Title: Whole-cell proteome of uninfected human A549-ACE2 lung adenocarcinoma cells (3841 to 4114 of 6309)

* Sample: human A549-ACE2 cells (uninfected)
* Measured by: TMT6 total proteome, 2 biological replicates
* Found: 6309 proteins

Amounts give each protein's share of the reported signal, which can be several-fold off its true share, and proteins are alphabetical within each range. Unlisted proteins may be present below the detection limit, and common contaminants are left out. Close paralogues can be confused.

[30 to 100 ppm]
Gene name	Accession	Protein name
A0A087WZ62	A0A087WZ62	Mannosyltransferase
A0A0C4DFX4	A0A0C4DFX4	Snf2 related CREBBP activator protein
ACAD10	Q6JQN1	Acyl-CoA dehydrogenase family member 10
ACTR5	Q9H9F9	Actin-related protein 5
AFG2B	Q9BVQ7	ATPase family gene 2 protein homolog B
AFTPH	Q6ULP2	Aftiphilin
AKR1C2	P52895	Aldo-keto reductase family 1 member C2
ALDOC	P09972	Fructose-bisphosphate aldolase C
ANKRD28	O15084	Serine/threonine-protein phosphatase 6 regulatory ankyrin repeat subunit A
AP1G2	O75843	AP-1 complex subunit gamma-like 2
AP3S1	Q92572	AP-3 complex subunit sigma-1
APH1A	Q96BI3	Gamma-secretase subunit APH-1A
ARHGAP26	Q9UNA1	Rho GTPase-activating protein 26
ARIH1	Q9Y4X5	E3 ubiquitin-protein ligase ARIH1
ARRB2	P32121	Beta-arrestin-2
ASAP1	A0A0A0MRE5	Arf-GAP with SH3 domain, ANK repeat and PH domain-containing protein 1
ATP6V0A2	Q9Y487	V-type proton ATPase 116 kDa subunit a 2
B4GALT1	P15291	Beta-1,4-galactosyltransferase 1
BRAT1	Q6PJG6	Integrator complex assembly factor BRAT1
BRCA1	P38398	Breast cancer type 1 susceptibility protein
C1D	J3KPZ4	Nuclear nucleic acid-binding protein C1D
C1RL	Q9NZP8	Complement C1r subcomponent-like protein
C2orf49	Q9BVC5	Ashwin
CAAP1	Q9H8G2	Caspase activity and apoptosis inhibitor 1
CARHSP1	H3BNU9	Calcium-regulated heat-stable protein 1
CASC3	O15234	Protein CASC3
CASP3	P42574	Caspase-3
CASP7	A0A0A0MRL7	Caspase-7
CAV2	E9PCT3	Caveolin
CBR4	Q8N4T8	3-oxoacyl-[acyl-carrier-protein] reductase
CCND3	P30281	G1/S-specific cyclin-D3
CD47	Q08722	Leukocyte surface antigen CD47
CDC37L1	B1AL69	Hsp90 co-chaperone Cdc37-like 1
CDK16	Q00536	Cyclin-dependent kinase 16
CDK2	G3V5T9	Cyclin-dependent kinase 2
CEBPB	P17676	CCAAT/enhancer-binding protein beta
CENPC	Q03188	Centromere protein C
CENPV	Q7Z7K6	Centromere protein V
CEP97	E9PG22	Centrosomal protein of 97 kDa
CETN3	E5RJF8	Centrin-3
CHEK1	E7EPP6	Serine/threonine-protein kinase Chk1
CHID1	Q9BWS9	Chitinase domain-containing protein 1
CHML	P26374	Rab proteins geranylgeranyltransferase component A 2
CHMP6	Q96FZ7	Charged multivesicular body protein 6
CHUK	O15111	Inhibitor of nuclear factor kappa-B kinase subunit alpha
CISD2	Q8N5K1	CDGSH iron-sulfur domain-containing protein 2
CLCN3	A0A087WU31	Chloride channel protein
CMIP	Q8IY22	C-Maf-inducing protein
CNOT4	O95628	CCR4-NOT transcription complex subunit 4
COA1	Q9GZY4	Cytochrome c oxidase assembly factor 1 homolog
COX5B	P10606	Cytochrome c oxidase subunit 5B, mitochondrial
CPNE8	E7ENV7	Copine-8
CSNK1D	H7BYT1	Casein kinase I isoform delta
CTU2	H3BNM3	Cytoplasmic tRNA 2-thiolation protein 2
D2HGDH	Q8N465	D-2-hydroxyglutarate dehydrogenase, mitochondrial
DAXX	Q9UER7	Death domain-associated protein 6
DCAF8	Q5TAQ9	DDB1- and CUL4-associated factor 8
DCTN6	E5RK00	Dynactin subunit 6
DHRS3	O75911	Short-chain dehydrogenase/reductase 3
DMAC2	Q9NW81	Distal membrane-arm assembly complex protein 2
DMXL2	H0YLM8	DmX-like protein 2
DNAJC19	Q96DA6	Mitochondrial import inner membrane translocase subunit TIM14
DNAJC21	Q5F1R6	DnaJ homolog subfamily C member 21
DTL	F5GZ90	Denticleless protein homolog
DUSP23	Q9BVJ7	Dual specificity protein phosphatase 23
EED	A0A5F9ZI63	Polycomb protein EED
EIF1AD	E9PLI6	Eukaryotic translation initiation factor 1A domain-containing protein
ELL	P55199	RNA polymerase II elongation factor ELL
EML2	O95834	Echinoderm microtubule-associated protein-like 2
EPS8L3	Q8TE67	Epidermal growth factor receptor kinase substrate 8-like protein 3
FAH	P16930	Fumarylacetoacetase
FAM20B	O75063	Glycosaminoglycan xylosylkinase
FAM98C	Q17RN3	Protein FAM98C
FEM1B	Q9UK73	Protein fem-1 homolog B
FKBP7	Q9Y680	Peptidyl-prolyl cis-trans isomerase FKBP7
FLNC	Q14315	Filamin-C
FLVCR1	Q9Y5Y0	Choline/ethanolamine transporter FLVCR1
FLYWCH2	I3L1Y9	FLYWCH family member 2
FOSL2	C9JCN8	Fos-related antigen 2
FUCA1	P04066	Tissue alpha-L-fucosidase
GABARAPL2	P60520	Gamma-aminobutyric acid receptor-associated protein-like 2
GALC	P54803	Galactocerebrosidase
GCFC2	P16383	Intron Large complex component GCFC2
GFM2	Q969S9	Ribosome-releasing factor 2, mitochondrial
GGA3	Q9NZ52	ADP-ribosylation factor-binding protein GGA3
GIGYF1	O75420	GRB10-interacting GYF protein 1
GLCE	H0YNP1	Heparosan-N-sulfate-glucuronate 5-epimerase
GLMN	Q92990	Glomulin
GNAI3	P08754	Guanine nucleotide-binding protein G(i) subunit alpha-3
GPCPD1	Q9NPB8	Glycerophosphocholine phosphodiesterase GPCPD1
GPRIN1	Q7Z2K8	G protein-regulated inducer of neurite outgrowth 1
GTF2A1	P52655	Transcription initiation factor IIA subunit 1
GTF2A2	H0YK39	Transcription initiation factor IIA gamma chain
GTPBP10	A4D1E9	GTP-binding protein 10
HACL1	Q9UJ83	2-hydroxyacyl-CoA lyase 1
HAUS3	Q68CZ6	HAUS augmin-like complex subunit 3
HAX1	O00165	HCLS1-associated protein X-1
HEATR5A	F5H619	HEAT repeat-containing protein 5A
HLA-C	P10321	HLA class I histocompatibility antigen, C alpha chain
HMG20B	C9J8X5	SWI/SNF-related matrix-associated actin-dependent regulator of chromatin subfamily E member 1-related
IBTK	Q9P2D0	Inhibitor of Bruton tyrosine kinase
IMPACT	A0A3B3ITH3	Protein IMPACT
IPO8	O15397	Importin-8
ISYNA1	Q9NPH2	Inositol-3-phosphate synthase 1
ITGA5	P08648	Integrin alpha-5
KDSR	K7ERC8	3-ketodihydrosphingosine reductase
KIAA1143	Q96AT1	Uncharacterized protein KIAA1143
KNSTRN	Q9Y448	Small kinetochore-associated protein
KPNA3	O00505	Importin subunit alpha-4
KRT19	P08727	Keratin, type I cytoskeletal 19
LDLRAP1	Q5SW96	Low density lipoprotein receptor adapter protein 1
LHPP	Q9H008	Phospholysine phosphohistidine inorganic pyrophosphate phosphatase
LMAN2L	Q9H0V9	VIP36-like protein
LPCAT3	Q6P1A2	Lysophospholipid acyltransferase 5
LPGAT1	Q92604	Acyl-CoA:lysophosphatidylglycerol acyltransferase 1
LSM4	Q9Y4Z0	U6 snRNA-associated Sm-like protein LSm4
LUC7L2	A0A0A6YYJ8	Putative RNA-binding protein Luc7-like 2
LYSMD2	Q8IV50	LysM and putative peptidoglycan-binding domain-containing protein 2
MADD	Q8WXG6	MAP kinase-activating death domain protein
MAK16	Q9BXY0	Protein MAK16 homolog
MAN2C1	Q9NTJ4	Alpha-mannosidase 2C1
MAP3K2	Q9Y2U5	Mitogen-activated protein kinase kinase kinase 2
MAPK8	P45983	Mitogen-activated protein kinase 8
MARS2	Q96GW9	Methionine--tRNA ligase, mitochondrial
MCCC1	Q96RQ3	Methylcrotonoyl-CoA carboxylase subunit alpha, mitochondrial
MEAF6	Q9HAF1	Chromatin modification-related protein MEAF6
MED16	Q9Y2X0	Mediator of RNA polymerase II transcription subunit 16
MELTF	P08582	Melanotransferrin
MEPCE	Q7L2J0	7SK snRNA methylphosphate capping enzyme
MICAL2	O94851	[F-actin]-monooxygenase MICAL2
MICALL2	Q8IY33	MICAL-like protein 2
MOCS2	O96007	Molybdopterin synthase catalytic subunit
MORC3	Q14149	MORC family CW-type zinc finger protein 3
MPHOSPH8	Q99549	M-phase phosphoprotein 8
MRPL14	Q6P1L8	Large ribosomal subunit protein uL14m
MRTFB	Q9ULH7	Myocardin-related transcription factor B
MSTO1	A0A3B3IUD2	Protein misato homolog 1
MTA3	E7EQY4	Metastasis-associated protein MTA3
MTARC2	Q969Z3	Mitochondrial amidoxime reducing component 2
MTERF4	Q7Z6M4	Transcription termination factor 4, mitochondrial
MTMR14	Q8NCE2	Phosphatidylinositol-3,5-bisphosphate 3-phosphatase MTMR14
MYO9B	M0R0P8	Unconventional myosin-IXb
MYORG	Q6NSJ0	Myogenesis-regulating glycosidase
MYRF	A0A6Q8PHM1	Myelin regulatory factor
NADSYN1	Q6IA69	Glutamine-dependent NAD(+) synthetase
NAV1	A0A0A0MRJ3	Neuron navigator 1
NCBP2	P52298	Nuclear cap-binding protein subunit 2
NCOA7	Q8NI08	Nuclear receptor coactivator 7
NDE1	Q9NXR1	Nuclear distribution protein nudE homolog 1
NDUFAF3	Q9BU61	NADH dehydrogenase [ubiquinone] 1 alpha subcomplex assembly factor 3
NDUFAF5	Q5TEU4	Arginine-hydroxylase NDUFAF5, mitochondrial
NECTIN3	Q9NQS3	Nectin-3
NELFCD	H0UI80	Negative elongation factor C/D
NFAT5	O94916	Nuclear factor of activated T-cells 5
NFRKB	Q6P4R8	Nuclear factor related to kappa-B-binding protein
NFX1	Q12986	Transcriptional repressor NF-X1
NOMO1	A0A087X117	Nodal modulator 1
NOSTRIN	Q8IVI9	Nostrin
NPTN	Q9Y639	Neuroplastin
NUBPL	Q8TB37	Iron-sulfur cluster transfer protein NUBPL
NUDT1	P36639	Oxidized purine nucleoside triphosphate hydrolase
NUF2	E9PQC4	Kinetochore protein Nuf2
NUP43	Q8NFH3	Nucleoporin Nup43
NUTF2	P61970	Nuclear transport factor 2
ODF2	Q5BJF6	Outer dense fiber protein 2
OSBPL10	Q9BXB5	Oxysterol-binding protein-related protein 10
OTUD7B	Q6GQQ9	OTU domain-containing protein 7B
PAAF1	Q9BRP4	Proteasomal ATPase-associated factor 1
PAFAH1B2	P68402	Platelet-activating factor acetylhydrolase IB subunit alpha2
PARVB	Q9HBI1	Beta-parvin
PHACTR4	Q8IZ21	Phosphatase and actin regulator 4
PHC3	E7EX82	Polyhomeotic-like protein 3
PHF2	O75151	Lysine-specific demethylase PHF2
PHLDB1	Q86UU1	Pleckstrin homology-like domain family B member 1
PIP4K2A	P48426	Phosphatidylinositol 5-phosphate 4-kinase type-2 alpha
POLB	P06746	DNA polymerase beta
POLR2D	E9PB93	DNA-directed RNA polymerase II subunit RPB4
POLR2H	C9JLU1	DNA-directed RNA polymerases I, II, and III subunit RPABC3
PPIH	C9JQD4	Peptidyl-prolyl cis-trans isomerase
PPM1A	P35813	Protein phosphatase 1A
PPM1H	Q9ULR3	Protein phosphatase 1H
PRMT7	Q9NVM4	Protein arginine N-methyltransferase 7
PSMD10	B1AJY5	26S proteasome non-ATPase regulatory subunit 10
PSMG1	O95456	Proteasome assembly chaperone 1
PSPH	C9JBI3	O-phosphoserine phosphohydrolase
PTGS2	P35354	Prostaglandin G/H synthase 2
PWWP4	A0A494C071	Putative PWWP domain-containing DNA repair factor 4
RAB27A	P51159	Ras-related protein Rab-27A
RAB2B	Q8WUD1	Ras-related protein Rab-2B
RAB31	Q13636	Ras-related protein Rab-31
RAB9A	P51151	Ras-related protein Rab-9A
RABAC1	M0R3D4	PRA1 family protein
RABEP2	Q9H5N1	Rab GTPase-binding effector protein 2
RABL3	Q5HYI8	Rab-like protein 3
RAD1	O60671	Cell cycle checkpoint protein RAD1
RALGAPA1	A0A1B0GUI1	Ral GTPase-activating protein subunit alpha-1
RAP1GAP	A0A0A0MQY8	Rap1 GTPase-activating protein 1
RASAL2	Q9UJF2	Ras GTPase-activating protein nGAP
RASSF2	P50749	Ras association domain-containing protein 2
RBCK1	Q9BYM8	RanBP-type and C3HC4-type zinc finger-containing protein 1
RBMS2	F8W1T6	RNA-binding motif, single-stranded-interacting protein 2
RCOR3	Q9P2K3	REST corepressor 3
RER1	A0A0A0MR06	Protein RER1
RPUSD2	Q8IZ73	Pseudouridylate synthase RPUSD2
RRP7A	Q9Y3A4	Ribosomal RNA-processing protein 7 homolog A
RSBN1L	Q6PCB5	Lysine-specific demethylase RSBN1L
RWDD1	Q9H446	RWD domain-containing protein 1
SCAMP4	Q969E2	Secretory carrier-associated membrane protein 4
SCCPDH	Q8NBX0	Saccharopine dehydrogenase-like oxidoreductase
SDHAF3	Q9NRP4	Succinate dehydrogenase assembly factor 3, mitochondrial
SDR39U1	Q9NRG7	Epimerase family protein SDR39U1
SELENOS	A0A182DWI4	Selenoprotein S
SEPHS1	P49903	Selenide, water dikinase 1
SETX	Q7Z333	Probable helicase senataxin
SH3D19	A0A0U1RQE4	SH3 domain-containing protein 19
SHQ1	Q6PI26	Protein SHQ1 homolog
SINHCAF	F5GZ82	SIN3-HDAC complex-associated factor
SLC38A10	Q9HBR0	Solute carrier family 38 member 10
SLC38A2	Q96QD8	Sodium-coupled neutral amino acid symporter 2
SLC7A7	Q9UM01	Y+L amino acid transporter 1
SMAP1	Q8IYB5	Stromal membrane-associated protein 1
SNUPN	O95149	Snurportin-1
SNX8	Q9Y5X2	Sorting nexin-8
SP1	P08047	Transcription factor Sp1
SRGAP2	B7ZM87	SLIT-ROBO Rho GTPase-activating protein 2
STARD7	Q9NQZ5	StAR-related lipid transfer protein 7, mitochondrial
STAU2	E7EPX0	Double-stranded RNA-binding protein Staufen homolog 2
STX10	K7EIY4	Syntaxin-10
STX12	Q86Y82	Syntaxin-12
STX2	P32856	Syntaxin-2
SYF2	O95926	Pre-mRNA-splicing factor SYF2
SZRD1	Q7Z422	SUZ RNA-binding domain-containing
TAF4	O00268	Transcription initiation factor TFIID subunit 4
TAF6	J3KR72	Transcription initiation factor TFIID subunit 6
TBC1D4	A0A3B3IRT3	TBC1 domain family member 4
TCF25	Q9BQ70	Ribosome quality control complex subunit TCF25
TCP11L1	E9PJ55	T-complex protein 11-like protein 1
TELO2	Q9Y4R8	Telomere length regulation protein TEL2 homolog
THEM4	Q5T1C6	Acyl-coenzyme A thioesterase THEM4
THOC6	Q86W42	THO complex subunit 6
TMED5	Q9Y3A6	Transmembrane emp24 domain-containing protein 5
TMED8	Q6PL24	Protein TMED8
TMEM209	Q96SK2	Transmembrane protein 209
TMUB2	E7ESS3	Transmembrane and ubiquitin-like domain-containing protein 2
TNRC6A	H7C269	Trinucleotide repeat-containing gene 6A protein
TNS1	A0A2R8Y4T1	Tensin-1
TOP3A	Q13472	DNA topoisomerase 3-alpha
TOR1B	O14657	Torsin-1B
TRAPPC1	Q9Y5R8	Trafficking protein particle complex subunit 1
TRAPPC11	Q7Z392	Trafficking protein particle complex subunit 11
TRAPPC4	E9PKS9	Trafficking protein particle complex subunit
TRIM3	O75382	Tripartite motif-containing protein 3
TRMT1	Q9NXH9	tRNA (guanine(26)-N(2))-dimethyltransferase
TSR3	Q9UJK0	18S rRNA aminocarboxypropyltransferase
TTC33	Q6PID6	Tetratricopeptide repeat protein 33
TUBGCP3	Q96CW5	Gamma-tubulin complex component 3
UBE2G1	P62253	Ubiquitin-conjugating enzyme E2 G1
UBE3C	Q15386	Ubiquitin-protein ligase E3C
UBXN7	O94888	UBX domain-containing protein 7
UGT1A7	Q9HAW7	UDP-glucuronosyltransferase 1A7
UHRF2	Q96PU4	E3 ubiquitin-protein ligase UHRF2
UNK	Q9C0B0	RING finger protein unkempt homolog
URB2	Q14146	Unhealthy ribosome biogenesis protein 2 homolog
UXS1	Q8NBZ7	UDP-glucuronic acid decarboxylase 1
VPS39	Q96JC1	Vam6/Vps39-like protein
VPS53	Q5VIR6	Vacuolar protein sorting-associated protein 53 homolog
WDR41	Q9HAD4	WD repeat-containing protein 41
WIZ	A0A669KAV7	Protein Wiz
YJU2	Q9BW85	Splicing factor YJU2
ZC3HAV1L	Q96H79	Zinc finger CCCH-type antiviral protein 1-like
ZFYVE19	H3BRF9	Abscission/NoCut checkpoint regulator
ZMYM4	Q5VZL5	Zinc finger MYM-type protein 4
ZNF217	O75362	Zinc finger protein 217
ZNFX1	Q9P2E3	NFX1-type zinc finger-containing protein 1